## Pseudomonas putida hemK – Release factor glutamine methyltransferase

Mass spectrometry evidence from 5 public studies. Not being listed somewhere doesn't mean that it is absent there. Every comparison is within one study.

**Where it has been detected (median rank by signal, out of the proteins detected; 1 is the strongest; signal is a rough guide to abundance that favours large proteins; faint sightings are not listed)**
• cultured cells | rank 990 of 1900 (5 studies, 460 to 1500)

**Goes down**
• Pseudomonas putida KT2440 wild-type strain cultures; acetate vs glucose as carbon source: 8.6× (n=3)
• Pseudomonas putida KT2440 wild-type strain cultures; glucose with acetate vs glucose alone: 7.5× (n=3)
• Pseudomonas putida KT2440 engineered strain 2595; 24 h vs 8 h in deepwell plates: 4.3× (n=3)
• Pseudomonas putida KT2440 engineered strain 2595; 48 h vs 8 h in deepwell plates: 4.6× (n=3)